Bos taurus LAMTOR2 (Ragulator complex protein LAMTOR2)

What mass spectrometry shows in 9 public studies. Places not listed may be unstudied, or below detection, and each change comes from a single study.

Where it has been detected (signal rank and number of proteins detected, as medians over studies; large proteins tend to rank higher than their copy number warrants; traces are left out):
• endometrial epithelial cells — no. 520 of 1700 (1 study)
• embryo — no. 610 of 1700 (1 study)
• submandibular gland — no. 860 of 3100 (1 study)
• 8-12 cell embryo — no. 630 of 1600 (1 study)
• 4-6 cell embryo — no. 730 of 1600 (1 study)
• milk somatic cells — no. 890 of 1500 (1 study)
• granulosa cells — no. 1900 of 4100 (1 study)
• blastocyst — no. 1500 of 2300 (1 study)
• anterior pituitary — no. 2400 of 3800 (1 study)
• kidney — no. 3200 of 5200 (1 study)